Title: Sus scrofa PAM Peptidylglycine alpha-amidating monooxygenase

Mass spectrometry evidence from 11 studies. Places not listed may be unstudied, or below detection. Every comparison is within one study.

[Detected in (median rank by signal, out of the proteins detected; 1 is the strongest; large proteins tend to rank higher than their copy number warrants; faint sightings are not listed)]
• pituitary gland | rank 81 of 6400 (1 study)
• left atrium | rank 180 of 5200 (1 study)
• right atrium | rank 220 of 5200 (1 study)
• cerebrospinal fluid | rank 93 of 740 (1 study)
• heart | rank 440 of 2400 (1 study)
• blood plasma | rank 370 of 1000 (1 study)
• anterior pituitary cells | rank 1200 of 6400 (1 study)
• left ventricle | rank 1100 of 5000 (1 study)
• caudate nucleus | rank 1200 of 5100 (1 study)
• right ventricle | rank 1600 of 5000 (1 study)
• sperm | rank 960 of 1700 (1 study)
• cerebral cortex | rank 1800 of 4600 (1 study)
• sperm | rank 1200 of 1800 (1 study)
• endometrium | rank 3200 of 5100 (1 study)
• pancreas | rank 3700 of 6500 (2 studies, 3200 to 4100)

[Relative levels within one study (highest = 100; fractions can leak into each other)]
• left atrium 100, right atrium 66, right ventricle 5, left ventricle 4

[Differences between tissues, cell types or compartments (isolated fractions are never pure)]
• left atrium vs left ventricle, in heart tissue biopsies of pigs: 15x higher (n=3)
• right atrium vs right ventricle, in heart tissue biopsies of pigs: 13x higher (n=3)